**ZMO0361 Transporter in Zymomonas mobilis**

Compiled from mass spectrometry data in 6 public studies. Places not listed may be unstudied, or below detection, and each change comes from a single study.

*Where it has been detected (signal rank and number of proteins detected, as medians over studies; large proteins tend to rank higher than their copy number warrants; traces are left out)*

cultured cells: rank 560 of 1500 (4 studies, 460 to 1000)

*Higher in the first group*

minimal vs rich medium, anaerobic, growth phase [Zymomonas mobilis ZM4 cells grown in minimal medium with glucose vs Zymomonas mobilis ZM4 cells grown in rich medium with glucose]: 8.1x (n=3)
minimal vs rich medium, anaerobic, stationary phase [Zymomonas mobilis ZM4 cells grown in minimal medium with glucose vs Zymomonas mobilis ZM4 cells grown in rich medium with glucose]: 9.6x (n=3)

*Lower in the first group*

oxygen exposure for 120 min vs anaerobic time zero [Zymomonas mobilis ZM4 cultures in minimal glucose medium]: 1.5x (n=3)
lignocellulose-derived inhibitors vs none, late-glucose phase [xylose-utilizing Zymomonas mobilis 2032 cells fermenting synthetic hydrolysate]: 1.5x (n=3)
lignocellulose-derived inhibitors vs none, early-xylose phase [xylose-utilizing Zymomonas mobilis 2032 cells fermenting synthetic hydrolysate]: 1.9x (n=3)
cellobiose-adapted growth vs glucose growth [extracellular fraction (culture supernatant) of Zymomonas mobilis ZM4 expressing Caulobacter crescentus glycosyl hydrolase GH3]: 4.7x (n=3)
sucrose-adapted growth vs glucose growth [extracellular fraction (culture supernatant) of Zymomonas mobilis ZM4 expressing Caulobacter crescentus glycosyl hydrolase GH3]: 1.7x (n=3)
aerobic vs anaerobic growth, rich medium, growth phase [Zymomonas mobilis ZM4 cells grown in rich medium with glucose]: 2.3x (n=3)
aerobic vs anaerobic growth, rich medium, stationary phase [Zymomonas mobilis ZM4 cells grown in rich medium with glucose]: 2.9x (n=3)
25% hydrolysate vs minimal medium [Zymomonas mobilis ZM4 cultures grown anaerobically]: 1.6x (n=3)
0.3 M ethanol vs untreated minimal medium [Zymomonas mobilis ZM4 cultures grown anaerobically]: 3.2x (n=3)
0.6 M ethanol vs untreated minimal medium [Zymomonas mobilis ZM4 cultures grown anaerobically]: 2.6x (n=3)
0.8 M ethanol vs untreated minimal medium [Zymomonas mobilis ZM4 cultures grown anaerobically]: 2.4x (n=3); this study has 2 more such comparisons